# Rhodotorula toruloides RHTO_03874, Gly-Xaa carboxypeptidase

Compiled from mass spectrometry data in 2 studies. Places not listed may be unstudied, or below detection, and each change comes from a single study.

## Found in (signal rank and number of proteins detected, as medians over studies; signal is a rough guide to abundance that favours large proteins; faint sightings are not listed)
  cultured cells	no. 770 of 2800 (1 study)

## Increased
  Rhodotorula toruloides CBS 14 cells grown in batch bioreactor cultures under nitrogen limitation; xylose vs glucose as sole carbon source: 1.5x (n=3)
  Rhodotorula toruloides cells grown on xylose in batch bioreactors; 120 h stationary phase vs 48 h exponential phase: 3.3x (n=3)
  Rhodotorula toruloides cells grown on xylose in batch bioreactors; 168 h late stationary phase vs 48 h exponential phase: 4.5x (n=3)